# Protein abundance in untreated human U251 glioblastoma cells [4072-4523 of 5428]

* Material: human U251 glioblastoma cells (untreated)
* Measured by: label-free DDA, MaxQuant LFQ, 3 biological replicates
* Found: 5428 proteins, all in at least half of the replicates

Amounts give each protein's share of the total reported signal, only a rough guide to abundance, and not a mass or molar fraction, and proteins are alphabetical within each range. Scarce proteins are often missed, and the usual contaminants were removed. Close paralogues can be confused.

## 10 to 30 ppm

| gene name | protein |
| --- | --- |
| ALG1 | Chitobiosyldiphosphodolichol beta-mannosyltransferase |
| ANAPC4 | Anaphase-promoting complex subunit 4 |
| ANO6 | Anoctamin-6 |
| APBB2 | Amyloid beta precursor protein binding family B member 2 |
| ARL6IP4 | ADP-ribosylation factor-like protein 6-interacting protein 4 |
| B3GLCT | Beta-1,3-glucosyltransferase |
| BABAM2 | BRISC and BRCA1-A complex member 2 |
| BARGIN | Bargin |
| BIRC2 | Baculoviral IAP repeat-containing protein 2 |
| BLOC1S1 | Biogenesis of lysosome-related organelles complex 1 subunit 1 |
| BORCS6 | BLOC-1-related complex subunit 6 |
| BUD13 | BUD13 homolog |
| CASP7 | Caspase-7 |
| CCDC80 | Coiled-coil domain-containing protein 80 |
| CDC16 | Cell division cycle protein 16 homolog |
| CDK16 | Cyclin-dependent kinase 16 |
| CDK4 | Cyclin-dependent kinase 4 |
| CEND1 | Cell cycle exit and neuronal differentiation protein 1 |
| CHCHD4 | Mitochondrial intermembrane space import and assembly protein 40 |
| CLK3 | Dual specificity protein kinase CLK3 |
| CNPY4 | Protein canopy homolog 4 |
| COG6 | Conserved oligomeric Golgi complex subunit 6 |
| COPRS | Coordinator of PRMT5 and differentiation stimulator |
| COX11 | Cytochrome c oxidase assembly protein COX11, mitochondrial |
| CRELD2 | Protein disulfide isomerase CRELD2 |
| CRNKL1 | Crooked neck-like protein 1 |
| CROT | Peroxisomal carnitine O-octanoyltransferase |
| DPH5 | Diphthine methyl ester synthase |
| EIF4EBP2 | Eukaryotic translation initiation factor 4E-binding protein 2 |
| ERGIC2 | Endoplasmic reticulum-Golgi intermediate compartment protein 2 |
| ESF1 | ESF1 homolog |
| FAS | Tumor necrosis factor receptor superfamily member 6 |
| FAT1 | Protocadherin Fat 1 |
| FBXO7 | F-box only protein 7 |
| FGF2 | Fibroblast growth factor 2 |
| FNBP1L | Formin-binding protein 1-like |
| FNTB | Protein farnesyltransferase subunit beta |
| FSTL1 | Follistatin-related protein 1 |
| GNB1L | Guanine nucleotide-binding protein subunit beta-like protein 1 |
| GNPAT | Dihydroxyacetone phosphate acyltransferase |
| GOLGA5 | Golgin subfamily A member 5 |
| GPR107 | Protein GPR107 |
| GSTZ1 | Maleylacetoacetate isomerase |
| GTF2B | Transcription initiation factor IIB |
| HIKESHI | Protein Hikeshi |
| IFI35 | Interferon-induced 35 kDa protein |
| IFRD2 | Interferon-related developmental regulator 2 |
| IGFBP5 | Insulin-like growth factor-binding protein 5 |
| IMP3 | U3 small nucleolar ribonucleoprotein protein IMP3 |
| INTS11 | Integrator complex subunit 11 |
| INTS7 | Integrator complex subunit 7 |
| IRF3 | Interferon regulatory factor 3 |
| ITGA4 | Integrin alpha-4 |
| JAK1 | Tyrosine-protein kinase JAK1 |
| KATNAL1 | Katanin p60 ATPase-containing subunit A-like 1 |
| KCTD5 | BTB/POZ domain-containing protein KCTD5 |
| KMT2C | Histone-lysine N-methyltransferase 2C |
| LAMTOR2 | Ragulator complex protein LAMTOR2 |
| LLPH | Protein LLP homolog |
| LSAMP | Limbic system-associated membrane protein |
| LSM1 | U6 snRNA-associated Sm-like protein LSm1 |
| LTBP3 | Latent-transforming growth factor beta-binding protein 3 |
| MACROD1 | ADP-ribose glycohydrolase MACROD1 |
| MAEA | E3 ubiquitin-protein transferase MAEA |
| MANBA | Beta-mannosidase |
| MAPK7 | Mitogen-activated protein kinase 7 |
| MED16 | Mediator of RNA polymerase II transcription subunit 16 |
| MED20 | Mediator of RNA polymerase II transcription subunit 20 |
| METTL1 | tRNA (guanine-N(7)-)-methyltransferase |
| MFGE8 | Lactadherin |
| MFN1 | Mitofusin-1 |
| MICU1 | Calcium uptake protein 1, mitochondrial |
| MIEF1 | Mitochondrial ribosome and complex I assembly factor AltMIEF1 |
| MIOS | GATOR2 complex protein MIOS |
| MLLT11 | Protein AF1q |
| MPDZ | Multiple PDZ domain protein |
| MRM3 | rRNA methyltransferase 3, mitochondrial |
| MRPL32 | Large ribosomal subunit protein bL32m |
| MRPL54 | Large ribosomal subunit protein mL54 |
| MRPS15 | Small ribosomal subunit protein uS15m |
| MRPS18A | Large ribosomal subunit protein mL66 |
| MSMO1 | Methylsterol monooxygenase 1 |
| MTMR10 | Myotubularin-related protein 10 |
| MTMR6 | Phosphatidylinositol-3,5-bisphosphate 3-phosphatase MTMR6 |
| NADSYN1 | Glutamine-dependent NAD(+) synthetase |
| NELFE | Negative elongation factor E |
| NGDN | Neuroguidin |
| NHEJ1 | Non-homologous end-joining factor 1 |
| NHSL1 | NHS-like protein 1 |
| NIPBL | Nipped-B-like protein |
| NMT2 | Glycylpeptide N-tetradecanoyltransferase 2 |
| NR2F1 | COUP transcription factor 1 |
| NRM | Nurim |
| NSMCE2 | E3 SUMO-protein ligase NSE2 |
| OGFOD3 | 2-oxoglutarate and iron-dependent oxygenase domain-containing protein 3 |
| ORC4 | Origin recognition complex subunit 4 |
| PCDHGC3 | Protocadherin gamma-C3 |
| PDLIM2 | PDZ and LIM domain protein 2 |
| PEX5 | Peroxisomal targeting signal 1 receptor |
| PHKA2 | Phosphorylase b kinase regulatory subunit alpha, liver isoform |
| PKP2 | Plakophilin-2 |
| PLCD3 | 1-phosphatidylinositol 4,5-bisphosphate phosphodiesterase delta-3 |
| POLD3 | DNA polymerase delta subunit 3 |
| PPCS | Phosphopantothenate--cysteine ligase |
| PRMT7 | Protein arginine N-methyltransferase 7 |
| PUM2 | Pumilio homolog 2 |
| RAB24 | Ras-related protein Rab-24 |
| RAB43 | Ras-related protein Rab-43 |
| RBFOX2 | RNA binding protein fox-1 homolog 2 |
| RIPOR2 | Rho family-interacting cell polarization regulator 2 |
| RNASEH2B | Ribonuclease H2 subunit B |
| RPIA | Ribose-5-phosphate isomerase |
| RWDD1 | RWD domain-containing protein 1 |
| SIPA1L1 | Signal-induced proliferation-associated 1-like protein 1 |
| SIRT2 | NAD-dependent protein deacetylase sirtuin-2 |
| SLC1A4 | Neutral amino acid transporter A |
| SLC25A22 | Mitochondrial glutamate carrier 1 |
| SLC37A4 | Glucose-6-phosphate exchanger SLC37A4 |
| SLC44A2 | Choline transporter-like protein 2 |
| SLC7A6OS | Probable RNA polymerase II nuclear localization protein SLC7A6OS |
| SMARCD1 | SWI/SNF-related matrix-associated actin-dependent regulator of chromatin subfamily D member 1 |
| SMG6 | Telomerase-binding protein EST1A |
| SP100 | Nuclear autoantigen Sp-100 |
| SP3 | Transcription factor Sp3 |
| TAF10 | Transcription initiation factor TFIID subunit 10 |
| TGFB1I1 | Transforming growth factor beta-1-induced transcript 1 protein |
| THOC7 | THO complex subunit 7 |
| TLK1 | Serine/threonine-protein kinase tousled-like 1 |
| TMEM38B | Trimeric intracellular cation channel type B |
| TMT1B | Thiol S-methyltransferase TMT1B |
| TOX4 | TOX high mobility group box family member 4 |
| TRIM33 | E3 ubiquitin-protein ligase TRIM33 |
| TSR2 | Pre-rRNA-processing protein TSR2 homolog |
| UNC119B | Protein unc-119 homolog B |
| USP11 | Ubiquitin carboxyl-terminal hydrolase 11 |
| USP28 | Ubiquitin carboxyl-terminal hydrolase 28 |
| USP32 | Ubiquitin carboxyl-terminal hydrolase 32 |
| VPS37A | Vacuolar protein sorting-associated protein 37A |
| WDR41 | WD repeat-containing protein 41 |
| WDR48 | WD repeat-containing protein 48 |
| YIF1A | Protein YIF1A |
| YRDC | Threonylcarbamoyl-AMP synthase |
| ZFAND1 | AN1-type zinc finger protein 1 |
| ZFPL1 | Zinc finger protein-like 1 |
| ZNF148 | Zinc finger protein 148 |

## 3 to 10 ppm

| gene | protein name |
| --- | --- |
| ABCB8 | Mitochondrial potassium channel ATP-binding subunit |
| ABLIM1 | Actin-binding LIM protein 1 |
| ACTR1B | Beta-centractin |
| ADO | 2-aminoethanethiol dioxygenase |
| AKAP8L | A-kinase anchor protein 8-like |
| ALDH4A1 | Delta-1-pyrroline-5-carboxylate dehydrogenase, mitochondrial |
| ANKHD1 | Ankyrin repeat and KH domain-containing protein 1 |
| ANKRD13A | Ankyrin repeat domain-containing protein 13A |
| ANKRD52 | Serine/threonine-protein phosphatase 6 regulatory ankyrin repeat subunit C |
| APBB1 | Amyloid beta precursor protein binding family B member 1 |
| APPL2 | DCC-interacting protein 13-beta |
| ARHGAP12 | Rho GTPase-activating protein 12 |
| ARHGAP26 | Rho GTPase-activating protein 26 |
| ARHGEF12 | Rho guanine nucleotide exchange factor 12 |
| ARID2 | AT-rich interactive domain-containing protein 2 |
| ARMC9 | LisH domain-containing protein ARMC9 |
| ARRB2 | Beta-arrestin-2 |
| ARRDC1 | Arrestin domain-containing protein 1 |
| ARSF | Arylsulfatase F |
| ATE1 | Arginyl-tRNA--protein transferase 1 |
| ATPAF1 | ATP synthase mitochondrial F1 complex assembly factor 1 |
| AURKA | Aurora kinase A |
| BCL2L1 | Bcl-2-like protein 1 |
| BCS1L | Mitochondrial chaperone BCS1 |
| BECN1 | Beclin-1 |
| BIN3 | Bridging integrator 3 |
| BLOC1S3 | Biogenesis of lysosome-related organelles complex 1 subunit 3 |
| BMS1 | Ribosome biogenesis protein BMS1 homolog |
| C15orf40 | UPF0235 protein C15orf40 |
| C5orf22 | UPF0489 protein C5orf22 |
| CAMLG | Guided entry of tail-anchored proteins factor CAMLG |
| CASP1 | Caspase-1 |
| CASP8 | Caspase-8 |
| CCDC51 | Mitochondrial potassium channel |
| CCDC90B | Coiled-coil domain-containing protein 90B, mitochondrial |
| CDC20 | Cell division cycle protein 20 homolog |
| CDC40 | Pre-mRNA-processing factor 17 |
| CDCA8 | Borealin |
| CDIPT | CDP-diacylglycerol--inositol 3-phosphatidyltransferase |
| CEP135 | Centrosomal protein of 135 kDa |
| CEP44 | Centrosomal protein of 44 kDa |
| CEP97 | Centrosomal protein of 97 kDa |
| CHAF1A | Chromatin assembly factor 1 subunit A |
| CHD1L | Chromodomain-helicase-DNA-binding protein 1-like |
| CHRAC1 | Chromatin accessibility complex protein 1 |
| CHST14 | Carbohydrate sulfotransferase 14 |
| CHST3 | Carbohydrate sulfotransferase 3 |
| CIT | Citron Rho-interacting kinase |
| CLCN3 | H(+)/Cl(-) exchange transporter 3 |
| CLN5 | Bis(monoacylglycero)phosphate synthase CLN5 |
| CLN6 | Ceroid-lipofuscinosis neuronal protein 6 |
| CMSS1 | Protein CMSS1 |
| CNNM3 | Metal transporter CNNM3 |
| CNOT7 | CCR4-NOT transcription complex subunit 7 |
| COIL | Coilin |
| COMMD7 | COMM domain-containing protein 7 |
| COMTD1 | Catechol O-methyltransferase domain-containing protein 1 |
| CPSF4 | Cleavage and polyadenylation specificity factor subunit 4 |
| CRBN | Protein cereblon |
| CTTNBP2NL | CTTNBP2 N-terminal-like protein |
| CUL9 | Cullin-9 |
| CUX1 | Homeobox protein cut-like 1 |
| CWC15 | Spliceosome-associated protein CWC15 homolog |
| CYP20A1 | Cytochrome P450 20A1 |
| CYTH3/CYTH2 | Cytohesin-3 |
| DAPK3 | Death-associated protein kinase 3 |
| DCUN1D5 | DCN1-like protein 5 |
| DDX51 | ATP-dependent RNA helicase DDX51 |
| DHRS1 | Dehydrogenase/reductase SDR family member 1 |
| DIMT1 | Dimethyladenosine transferase |
| DLG5 | Disks large homolog 5 |
| DNAJC1 | DnaJ homolog subfamily C member 1 |
| DNAJC19 | Mitochondrial import inner membrane translocase subunit TIM14 |
| DNPH1 | 5-hydroxymethyl-dUMP N-hydrolase |
| DPCD | Protein DPCD |
| DPY19L1 | Protein C-mannosyl-transferase DPY19L1 |
| EDEM3 | ER degradation-enhancing alpha-mannosidase-like protein 3 |
| EMC6 | ER membrane protein complex subunit 6 |
| EPB41L1 | Band 4.1-like protein 1 |
| ERF | ETS domain-containing transcription factor ERF |
| EVI5L | EVI5-like protein |
| FADS3 | Fatty acid desaturase 3 |
| FAM111A | Serine protease FAM111A |
| FANCD2 | Fanconi anemia group D2 protein |
| FDX2 | Ferredoxin-2, mitochondrial |
| FHL3 | Four and a half LIM domains protein 3 |
| FMNL1 | Formin-like protein 1 |
| FN3K | Fructosamine-3-kinase |
| FNBP1 | Formin-binding protein 1 |
| FPGS | Folylpolyglutamate synthase, mitochondrial |
| FTSJ1 | tRNA (cytidine(32)/guanosine(34)-2'-O)-methyltransferase |
| FUT8 | Alpha-(1,6)-fucosyltransferase |
| GALK2 | N-acetylgalactosamine kinase |
| GCSH | Glycine cleavage system H protein, mitochondrial |
| GEMIN6 | Gem-associated protein 6 |
| GNAI1 | Guanine nucleotide-binding protein G(i) subunit alpha-1 |
| GSPT2 | Eukaryotic peptide chain release factor GTP-binding subunit ERF3B |
| GTPBP6 | Putative GTP-binding protein 6 |
| HAUS1 | HAUS augmin-like complex subunit 1 |
| HAUS3 | HAUS augmin-like complex subunit 3 |
| HAUS8 | HAUS augmin-like complex subunit 8 |
| HDAC3 | Histone deacetylase 3 |
| HEATR6 | HEAT repeat-containing protein 6 |
| HIF1AN | Hypoxia-inducible factor 1-alpha inhibitor |
| HLA-F | HLA class I histocompatibility antigen, alpha chain F |
| HMG20A | High mobility group protein 20A |
| HMGN1 | Non-histone chromosomal protein HMG-14 |
| HMMR | Hyaluronan mediated motility receptor |
| HSD17B11 | Estradiol 17-beta-dehydrogenase 11 |
| IFT122 | Intraflagellar transport protein 122 homolog |
| IFT22 | Intraflagellar transport protein 22 homolog |
| INCENP | Inner centromere protein |
| INPP5F | Phosphatidylinositide phosphatase SAC2 |
| INTS14 | Integrator complex subunit 14 |
| INTS4 | Integrator complex subunit 4 |
| INTS6 | Integrator complex subunit 6 |
| ITFG1 | T-cell immunomodulatory protein |
| ITSN1 | Intersectin-1 |
| JAGN1 | Protein jagunal homolog 1 |
| JUP | Junction plakoglobin |
| KANK1 | KN motif and ankyrin repeat domain-containing protein 1 |
| KCNMA1 | Calcium-activated potassium channel subunit alpha-1 |
| KRAS | GTPase KRas |
| KYAT1 | Kynurenine--oxoglutarate transaminase 1 |
| LAGE3 | EKC/KEOPS complex subunit LAGE3 |
| LAMTOR4 | Ragulator complex protein LAMTOR4 |
| LRATD2 | Protein LRATD2 |
| LRP1 | Prolow-density lipoprotein receptor-related protein 1 |
| MAGED1 | Melanoma-associated antigen D1 |
| MAGI3 | Membrane-associated guanylate kinase, WW and PDZ domain-containing protein 3 |
| MAP3K2 | Mitogen-activated protein kinase kinase kinase 2 |
| MAP3K20 | Mitogen-activated protein kinase kinase kinase 20 |
| MAP4K5 | Mitogen-activated protein kinase kinase kinase kinase 5 |
| MCM3AP | Germinal-center associated nuclear protein |
| MEA1 | Male-enhanced antigen 1 |
| MEAK7 | MTOR-associated protein MEAK7 |
| MED28 | Mediator of RNA polymerase II transcription subunit 28 |
| MED29 | Mediator of RNA polymerase II transcription subunit 29 |
| METTL26 | Methyltransferase-like 26 |
| MGME1 | Mitochondrial genome maintenance exonuclease 1 |
| MIA2 | Melanoma inhibitory activity protein 2 |
| MIB1 | E3 ubiquitin-protein ligase MIB1 |
| MICALL1 | MICAL-like protein 1 |
| MKLN1 | Muskelin |
| MRPL20 | Large ribosomal subunit protein bL20m |
| MRPL28 | Large ribosomal subunit protein bL28m |
| MRPL52 | Large ribosomal subunit protein mL52 |
| MRPL55 | Large ribosomal subunit protein mL55 |
| MRPS12 | Small ribosomal subunit protein uS12m |
| MT-ND1 | NADH-ubiquinone oxidoreductase chain 1 |
| MT1F/MT1L/MT1B | Metallothionein-1F |
| MTIF2 | Translation initiation factor IF-2, mitochondrial |
| MTMR14 | Phosphatidylinositol-3,5-bisphosphate 3-phosphatase MTMR14 |
| MTMR2 | Phosphatidylinositol-3,5-bisphosphate 3-phosphatase MTMR2 |
| MTSS2 | Protein MTSS 2 |
| MVK | Mevalonate kinase |
| MYL6B | Myosin light chain 6B |
| N4BP1 | NEDD4-binding protein 1 |
| NCAPH2 | Condensin-2 complex subunit H2 |
| NCBP2 | Nuclear cap-binding protein subunit 2 |
| NDUFB6 | NADH dehydrogenase [ubiquinone] 1 beta subcomplex subunit 6 |
| NECAP1 | Adaptin ear-binding coat-associated protein 1 |
| NFIB | Nuclear factor 1 B-type |
| NFKB2 | Nuclear factor NF-kappa-B p100 subunit |
| NFYC | Nuclear transcription factor Y subunit gamma |
| NID1 | Nidogen-1 |
| NME3 | Nucleoside diphosphate kinase 3 |
| NOP53 | Ribosome biogenesis protein NOP53 |
| NOS1AP | Carboxyl-terminal PDZ ligand of neuronal nitric oxide synthase protein |
| NOVA2 | RNA-binding protein Nova-2 |
| NRBF2 | Nuclear receptor-binding factor 2 |
| NSMCE3 | Non-structural maintenance of chromosomes element 3 homolog |
| NTM | Neurotrimin |
| NUMB | Protein numb homolog |
| NUMBL | Numb-like protein |
| OTUD4 | OTU domain-containing protein 4 |
| OXR1 | Oxidation resistance protein 1 |
| OXSM | 3-oxoacyl-[acyl-carrier-protein] synthase, mitochondrial |
| PARP12 | Protein mono-ADP-ribosyltransferase PARP12 |
| PBX1 | Pre-B-cell leukemia transcription factor 1 |
| PCF11 | Pre-mRNA cleavage complex 2 protein Pcf11 |
| PCNT | Pericentrin |
| PDCD2L | Programmed cell death protein 2-like |
| PDCL | Phosducin-like protein |
| PDE8A | High affinity cAMP-specific and IBMX-insensitive 3',5'-cyclic phosphodiesterase 8A |
| PEX3 | Peroxisomal biogenesis factor 3 |
| PIEZO1 | Piezo-type mechanosensitive ion channel component 1 |
| PIP5K1A | Phosphatidylinositol 4-phosphate 5-kinase type-1 alpha |
| PLEKHA2 | Pleckstrin homology domain-containing family A member 2 |
| PLEKHF1 | Pleckstrin homology domain-containing family F member 1 |
| PLEKHG1 | Pleckstrin homology domain-containing family G member 1 |
| PLPP2 | Phospholipid phosphatase 2 |
| PLXNA2 | Plexin-A2 |
| POGLUT1 | Protein O-glucosyltransferase 1 |
| POLR2D | DNA-directed RNA polymerase II subunit RPB4 |
| PPHLN1 | Periphilin-1 |
| PRPF39 | Pre-mRNA-processing factor 39 |
| PTPRG | Receptor-type tyrosine-protein phosphatase gamma |
| PTS | 6-pyruvoyl tetrahydrobiopterin synthase |
| QSOX1 | Sulfhydryl oxidase 1 |
| RAB4B | Ras-related protein Rab-4B |
| RABAC1 | Prenylated Rab acceptor protein 1 |
| RALB | Ras-related protein Ral-B |
| RALBP1 | RalA-binding protein 1 |
| RALGAPB | Ral GTPase-activating protein subunit beta |
| RAMAC/RAMACL | RNA guanine-N7 methyltransferase activating subunit |
| RAPGEF6 | Rap guanine nucleotide exchange factor 6 |
| RBM33 | RNA-binding protein 33 |
| RDH13 | Retinol dehydrogenase 13 |
| REEP6 | Receptor expression-enhancing protein 6 |
| REPIN1 | DNA-binding protein REPIN1 |
| RIDA | 2-iminobutanoate/2-iminopropanoate deaminase |
| RNASEH2C | Ribonuclease H2 subunit C |
| RNF113A | E3 ubiquitin-protein ligase RNF113A |
| RNF126 | E3 ubiquitin-protein ligase RNF126 |
| RNF14 | E3 ubiquitin-protein ligase RNF14 |
| RNF2 | E3 ubiquitin-protein ligase RING2 |
| RRP15 | RRP15-like protein |
| RRP7A | Ribosomal RNA-processing protein 7 homolog A |
| S100A2 | Protein S100-A2 |
| SAP130 | Histone deacetylase complex subunit SAP130 |
| SCFD2 | Sec1 family domain-containing protein 2 |
| SELENOO | Protein adenylyltransferase SelO, mitochondrial |
| SEMA4B | Semaphorin-4B |
| SHKBP1 | SH3KBP1-binding protein 1 |
| SIL1 | Nucleotide exchange factor SIL1 |
| SKA1 | SKA complex subunit 1 |
| SLC25A20 | Mitochondrial carnitine/acylcarnitine carrier protein |
| SLC26A6 | Solute carrier family 26 member 6 |
| SLC39A10 | Zinc transporter ZIP10 |
| SLC41A3 | Solute carrier family 41 member 3 |
| SLC5A3 | Sodium/myo-inositol cotransporter |
| SLC7A1 | High affinity cationic amino acid transporter 1 |
| SMAD5 | Mothers against decapentaplegic homolog 5 |
| SMAP2 | Stromal membrane-associated protein 2 |
| SMIM11 | Small integral membrane protein 11 |
| SMPDL3A | Cyclic GMP-AMP phosphodiesterase SMPDL3A |
| SORL1 | Sortilin-related receptor |
| SOX21 | Transcription factor SOX-21 |
| SPRYD7 | SPRY domain-containing protein 7 |
| SRGAP1 | SLIT-ROBO Rho GTPase-activating protein 1 |
| STARD3NL | STARD3 N-terminal-like protein |
| STK3 | Serine/threonine-protein kinase 3 |
| STX10 | Syntaxin-10 |
| STX18 | Syntaxin-18 |
| SYVN1 | E3 ubiquitin-protein ligase synoviolin |
| TAF2 | Transcription initiation factor TFIID subunit 2 |
| TAF4 | Transcription initiation factor TFIID subunit 4 |
| TAMM41 | Phosphatidate cytidylyltransferase, mitochondrial |
| TANC1 | Protein TANC1 |
| TFB2M | Dimethyladenosine transferase 2, mitochondrial |
| TJAP1 | Tight junction-associated protein 1 |
| TMA16 | Translation machinery-associated protein 16 |
| TMED8 | Protein TMED8 |
| TMEM120A | Transmembrane protein 120A |
| TMEM167A | Protein kish-A |
| TMEM192 | Transmembrane protein 192 |
| TMEM209 | Transmembrane protein 209 |
| TMEM222 | Transmembrane protein 222 |
| TMEM41B | Transmembrane protein 41B |
| TMEM63B | Mechanosensitive cation channel TMEM63B |
| TMEM9 | Proton-transporting V-type ATPase complex assembly regulator TMEM9 |
| TMTC3 | Protein O-mannosyl-transferase TMTC3 |
| TOE1 | Target of EGR1 protein 1 |
| TRAF6 | TNF receptor-associated factor 6 |
| TRAPPC11 | Trafficking protein particle complex subunit 11 |
| TRAPPC9 | Trafficking protein particle complex subunit 9 |
| TREX1 | Three-prime repair exonuclease 1 |
| TRIM24 | Transcription intermediary factor 1-alpha |
| TRMT11 | tRNA (guanine(10)-N(2))-methyltransferase TRMT11 |
| TRPS1 | Zinc finger transcription factor Trps1 |
| TSC2 | Tuberin |
| TSC22D4 | TSC22 domain family protein 4 |
| TSPAN6 | Tetraspanin-6 |
| TSSC4 | U5 small nuclear ribonucleoprotein TSSC4 |
| TTC17 | Tetratricopeptide repeat protein 17 |
| TTI2 | TELO2-interacting protein 2 |
| TUT7 | Terminal uridylyltransferase 7 |
| UBAP1 | Ubiquitin-associated protein 1 |
| UBASH3B | Ubiquitin-associated and SH3 domain-containing protein B |
| UBE2E3/UBE2E1 | Ubiquitin-conjugating enzyme E2 E3 |
| UBE2J1 | Ubiquitin-conjugating enzyme E2 J1 |
| UBE2R2 | Ubiquitin-conjugating enzyme E2 R2 |
| UGGT2 | UDP-glucose:glycoprotein glucosyltransferase 2 |
| UNC119 | Protein unc-119 homolog A |
| USP13 | Ubiquitin carboxyl-terminal hydrolase 13 |
| USP25 | Ubiquitin carboxyl-terminal hydrolase 25 |
| UTP3 | Something about silencing protein 10 |
| UXT | Protein UXT |
| VEZF1 | Vascular endothelial zinc finger 1 |
| VPS8 | Vacuolar protein sorting-associated protein 8 homolog |
| WAC | WW domain-containing adapter protein with coiled-coil |
| WASHC3 | WASH complex subunit 3 |
| WWP2 | NEDD4-like E3 ubiquitin-protein ligase WWP2 |
| XIAP | E3 ubiquitin-protein ligase XIAP |
| YIPF3 | Protein YIPF3 |
| ZBTB8OS | Protein archease |
| ZC3H7B | Zinc finger CCCH domain-containing protein 7B |
| ZDHHC5 | Palmitoyltransferase ZDHHC5 |
| ZFTRAF1 | Zinc finger TRAF-type-containing protein 1 |
| ZMIZ1 | Zinc finger MIZ domain-containing protein 1 |
| ZMYM3 | Zinc finger MYM-type protein 3 |
| ZNF346 | Zinc finger protein 346 |
| ZNF766 | Zinc finger protein 766 |
| ZNFX1 | NFX1-type zinc finger-containing protein 1 |
| ZNG1B/ZNG1A/ZNG1C | Zinc-regulated GTPase metalloprotein activator 1B |
| ZYG11B | Protein zyg-11 homolog B |